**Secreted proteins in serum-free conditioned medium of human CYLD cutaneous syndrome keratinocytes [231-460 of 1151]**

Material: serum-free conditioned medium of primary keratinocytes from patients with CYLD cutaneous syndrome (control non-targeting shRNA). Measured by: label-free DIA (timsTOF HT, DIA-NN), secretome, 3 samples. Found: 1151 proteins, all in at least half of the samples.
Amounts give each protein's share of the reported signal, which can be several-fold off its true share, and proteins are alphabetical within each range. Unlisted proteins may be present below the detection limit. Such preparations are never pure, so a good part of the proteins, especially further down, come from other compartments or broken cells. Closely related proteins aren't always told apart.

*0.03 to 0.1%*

| symbol | description |
| --- | --- |
| ACTC1 | Actin, alpha cardiac muscle 1 |
| ADAM10 | Disintegrin and metalloproteinase domain-containing protein 10 |
| ADAMTS5 | A disintegrin and metalloproteinase with thrombospondin motifs 5 |
| AKR1D1 | Aldo-keto reductase family 1 member D1 |
| ALDH1A1 | Aldehyde dehydrogenase 1A1 |
| ANXA4 | Annexin A4 |
| ANXA5 | Annexin A5 |
| ANXA6 | Annexin A6 |
| APEH | Acylamino-acid-releasing enzyme |
| APEX1 | DNA repair nuclease/redox regulator APEX1 |
| APLP2 | Amyloid beta precursor like protein 2 |
| ARG1 | Arginase-1 |
| C1QTNF1 | Complement C1q tumor necrosis factor-related protein 1 |
| CAPN1 | Calpain-1 catalytic subunit |
| CD44 | CD44 antigen |
| COL14A1 | Collagen alpha-1(XIV) chain |
| COL17A1 | Collagen alpha-1(XVII) chain |
| COL1A1 | Collagen alpha-1(I) chain |
| COL4A1 | Collagen alpha-1(IV) chain |
| COTL1 | Coactosin-like protein |
| CST6 | Cystatin-M |
| CSTB | Cystatin-B |
| CTSV | Cathepsin L2 |
| CTTN | Src substrate cortactin |
| DSG2 | Desmoglein-2 |
| ECH1 | Delta(3,5)-Delta(2,4)-dienoyl-CoA isomerase, mitochondrial |
| EFEMP2 | EGF-containing fibulin-like extracellular matrix protein 2 |
| EXT1 | Exostosin-1 |
| EXT2 | Exostosin-2 |
| EZR | Ezrin |
| FSCN1 | Fascin |
| GALNT10 | Polypeptide N-acetylgalactosaminyltransferase 10 |
| GANAB | Neutral alpha-glucosidase AB |
| GNAI2 | Guanine nucleotide-binding protein G(i) subunit alpha-2 |
| GNB1 | Guanine nucleotide-binding protein G(I)/G(S)/G(T) subunit beta-1 |
| GOT1 | Aspartate aminotransferase, cytoplasmic |
| HEXB | Beta-hexosaminidase subunit beta |
| HSPA6 | Heat shock 70 kDa protein 6 |
| HSPD1 | 60 kDa heat shock protein, mitochondrial |
| ITGA6 | Integrin alpha-6 |
| JUP | Junction plakoglobin |
| KLK6 | Kallikrein-6 |
| KPRP | Keratinocyte proline-rich protein |
| KRT78 | Keratin, type II cytoskeletal 78 |
| KRT85 | Keratin, type II cuticular Hb5 |
| LAMA4 | Laminin subunit alpha-4 |
| LCN1 | Lipocalin-1 |
| LGALS1 | Galectin-1 |
| LTBP2 | Latent-transforming growth factor beta-binding protein 2 |
| MACROH2A1 | Core histone macro-H2A.1 |
| MDH2 | Malate dehydrogenase, mitochondrial |
| MICA | MHC class I polypeptide-related sequence A |
| MPZL1 | Myelin protein zero-like protein 1 |
| NFASC | Neurofascin |
| NPC2 | NPC intracellular cholesterol transporter 2 |
| NTN1 | Netrin-1 |
| PCMT1 | Protein-L-isoaspartate(D-aspartate) O-methyltransferase |
| PDIA4 | Protein disulfide-isomerase A4 |
| PGAM1 | Phosphoglycerate mutase 1 |
| PGK1 | Phosphoglycerate kinase 1 |
| PRDX3 | Thioredoxin-dependent peroxide reductase, mitochondrial |
| PRKCSH | Glucosidase 2 subunit beta |
| PRSS12 | Neurotrypsin |
| PSMA3 | Proteasome subunit alpha type-3 |
| PSMA7 | Proteasome subunit alpha type-7 |
| PSMB6 | Proteasome subunit beta type-6 |
| RDX | Radixin |
| RPL12 | Large ribosomal subunit protein uL11 |
| S100A11 | Protein S100-A11 |
| S100A9 | Protein S100-A9 |
| SFN | 14-3-3 protein sigma |
| SLC25A3 | Solute carrier family 25 member 3 |
| SLC7A5 | Large neutral amino acids transporter small subunit 1 |
| SMOC1 | SPARC-related modular calcium-binding protein 1 |
| SPINT1 | Kunitz-type protease inhibitor 1 |
| STOM | Stomatin |
| TACSTD2 | Tumor-associated calcium signal transducer 2 |
| TALDO1 | Transaldolase |
| TLL1 | Tolloid-like protein 1 |
| TPM4 | Tropomyosin alpha-4 chain |
| TRAP1 | Heat shock protein 75 kDa, mitochondrial |
| TXN | Thioredoxin |
| TXNDC17 | Thioredoxin domain-containing protein 17 |
| UBE2V2 | Ubiquitin-conjugating enzyme E2 variant 2 |
| UGP2 | UTP--glucose-1-phosphate uridylyltransferase |
| VIM | Vimentin |
| WDR1 | WD repeat-containing protein 1 |
| YWHAE | 14-3-3 protein epsilon |

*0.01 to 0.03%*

| gene name | name |
| --- | --- |
| ACTR3 | Actin-related protein 3 |
| ADAM9 | Disintegrin and metalloproteinase domain-containing protein 9 |
| ADGRG1 | Adhesion G-protein coupled receptor G1 |
| AKAP17A | A-kinase anchor protein 17A |
| ANP32A | Acidic leucine-rich nuclear phosphoprotein 32 family member A |
| ANXA8L1 | Annexin A8-like protein 1 |
| ARCN1 | Coatomer subunit delta |
| ARHGDIA | Rho GDP-dissociation inhibitor 1 |
| ARPC2 | Actin-related protein 2/3 complex subunit 2 |
| ATP1B1 | Sodium/potassium-transporting ATPase subunit beta-1 |
| ATP5F1B | ATP synthase F(1) complex subunit beta, mitochondrial |
| ATRN | Attractin |
| AZGP1 | Zinc-alpha-2-glycoprotein |
| BCAM | Basal cell adhesion molecule |
| CA2 | Carbonic anhydrase 2 |
| CADM4 | Cell adhesion molecule 4 |
| CAPG | Macrophage-capping protein |
| CAPZA1 | F-actin-capping protein subunit alpha-1 |
| CAPZB | F-actin-capping protein subunit beta |
| CASP14 | Caspase-14 |
| CAT | Catalase |
| CAVIN1 | Caveolae-associated protein 1 |
| CBR1 | Carbonyl reductase [NADPH] 1 |
| CCDC80 | Coiled-coil domain-containing protein 80 |
| CD151 | CD151 antigen |
| CDH2 | Cadherin-2 |
| CHST14 | Carbohydrate sulfotransferase 14 |
| CLTC | Clathrin heavy chain 1 |
| CSRP1 | Cysteine and glycine-rich protein 1 |
| CYCS | Cytochrome c |
| DDOST | Dolichyl-diphosphooligosaccharide--protein glycosyltransferase 48 kDa subunit |
| DDR1 | Epithelial discoidin domain-containing receptor 1 |
| DSG1 | Desmoglein-1 |
| EFNB2 | Ephrin-B2 |
| EIF4A1 | Eukaryotic initiation factor 4A-I |
| EPDR1 | Mammalian ependymin-related protein 1 |
| EPHA2 | Ephrin type-A receptor 2 |
| ERP44 | Endoplasmic reticulum resident protein 44 |
| ESD | S-formylglutathione hydrolase |
| F11R | Junctional adhesion molecule A |
| FASN | Fatty acid synthase |
| FBLN5 | Fibulin-5 |
| FH | Fumarate hydratase, mitochondrial |
| FLG2 | Filaggrin-2 |
| FNDC1 | Fibronectin type III domain-containing protein 1 |
| FRAS1 | Extracellular matrix organizing protein FRAS1 |
| GAA | Lysosomal alpha-glucosidase |
| GCNT1 | Beta-1,3-galactosyl-O-glycosyl-glycoprotein beta-1,6-N-acetylglucosaminyltransferase |
| GM2A | Ganglioside GM2 activator |
| GNS | N-acetylglucosamine-6-sulfatase |
| GSS | Glutathione synthetase |
| GSTP1 | Glutathione S-transferase P |
| H2AC11/H2AC20/H2AC18/… | Histone H2A type 1 |
| HDGF | Hepatoma-derived growth factor |
| HK1 | Hexokinase-1 |
| HLA-B | HLA class I histocompatibility antigen, B alpha chain |
| HNRNPU | Heterogeneous nuclear ribonucleoprotein U |
| IFI30 | Gamma-interferon-inducible lysosomal thiol reductase |
| IGFBP4 | Insulin-like growth factor-binding protein 4 |
| IL1R2 | Interleukin-1 receptor type 2 |
| IQGAP1 | Ras GTPase-activating-like protein IQGAP1 |
| ITGA2 | Integrin alpha-2 |
| JAG1 | Protein jagged-1 |
| KPLCE | Protein KPLCE |
| KRT15 | Keratin, type I cytoskeletal 15 |
| KRT18 | Keratin, type I cytoskeletal 18 |
| KRT4 | Keratin, type II cytoskeletal 4 |
| KRT77 | Keratin, type II cytoskeletal 1b |
| L1CAM | Neural cell adhesion molecule L1 |
| LGALS3 | Galectin-3 |
| LGALS7 | Galectin-7 |
| LGMN | Legumain |
| LIPG | Endothelial lipase |
| LOXL1 | Lysyl oxidase homolog 1 |
| LTA4H | Leukotriene A-4 hydrolase |
| MAN2A1 | Alpha-mannosidase 2 |
| MANBA | Beta-mannosidase |
| MCAM | Cell surface glycoprotein MUC18 |
| MIA | Melanoma-derived growth regulatory protein |
| MRC2 | C-type mannose receptor 2 |
| MYLK | Myosin light chain kinase, smooth muscle |
| MYO1C | Unconventional myosin-Ic |
| NACA | Nascent polypeptide-associated complex subunit alpha, muscle-specific form |
| NAGLU | Alpha-N-acetylglucosaminidase |
| NCCRP1 | F-box only protein 50 |
| NCL | Nucleolin |
| NDST1 | Bifunctional heparan sulfate N-deacetylase/N-sulfotransferase 1 |
| NENF | Neudesin |
| NNMT | Nicotinamide N-methyltransferase |
| NTN4 | Netrin-4 |
| PA2G4 | Proliferation-associated protein 2G4 |
| PDIA6 | Protein disulfide-isomerase A6 |
| PGM1 | Phosphoglucomutase-1 |
| PKP1 | Plakophilin-1 |
| PLBD2 | Putative phospholipase B-like 2 |
| PLOD3 | Multifunctional procollagen lysine hydroxylase and glycosyltransferase LH3 |
| PLXNB2 | Plexin-B2 |
| PRDX6 | Peroxiredoxin-6 |
| PRSS22 | Brain-specific serine protease 4 |
| PSAP | Prosaposin |
| PSMA1 | Proteasome subunit alpha type-1 |
| PSMB1 | Proteasome subunit beta type-1 |
| PSMB4 | Proteasome subunit beta type-4 |
| PVR | Poliovirus receptor |
| RACK1 | Small ribosomal subunit protein RACK1 |
| RAN | GTP-binding nuclear protein Ran |
| RHOC | Rho-related GTP-binding protein RhoC |
| RNASE7 | Ribonuclease 7 |
| RNPEP | Aminopeptidase B |
| RPL13 | Large ribosomal subunit protein eL13 |
| RPL15 | Large ribosomal subunit protein eL15 |
| RPL18A | Large ribosomal subunit protein eL20 |
| RPL31 | Large ribosomal subunit protein eL31 |
| RPL9 | Large ribosomal subunit protein uL6 |
| RPS11 | Small ribosomal subunit protein uS17 |
| RPS3 | Small ribosomal subunit protein uS3 |
| RPSA | Small ribosomal subunit protein uS2 |
| S100A8 | Protein S100-A8 |
| SDCBP | Syntenin-1 |
| SDF4 | 45 kDa calcium-binding protein |
| SERPINB12 | Serpin B12 |
| SERPING1 | Plasma protease C1 inhibitor |
| SLC3A2 | Amino acid transporter heavy chain SLC3A2 |
| SPINT2 | Kunitz-type protease inhibitor 2 |
| SRSF1 | Serine/arginine-rich splicing factor 1 |
| ST14 | Suppressor of tumorigenicity 14 protein |
| SULF2 | Extracellular sulfatase Sulf-2 |
| TAGLN2 | Transgelin-2 |
| TES | Testin |
| TFRC | Transferrin receptor protein 1 |
| TGM1 | Protein-glutamine gamma-glutamyltransferase K |
| TIMP1 | Metalloproteinase inhibitor 1 |
| TMEM132A | Transmembrane protein 132A |
| TPM2 | Tropomyosin beta chain |
| TPP1 | Tripeptidyl-peptidase 1 |
| TUBB4B | Tubulin beta-4B chain |
| TWF1 | Twinfilin-1 |
| UXS1 | UDP-glucuronic acid decarboxylase 1 |
| VAT1 | Synaptic vesicle membrane protein VAT-1 homolog |
| VDAC2 | Non-selective voltage-gated ion channel VDAC2 |
| VPS26A | Vacuolar protein sorting-associated protein 26A |
| YWHAB | 14-3-3 protein beta/alpha |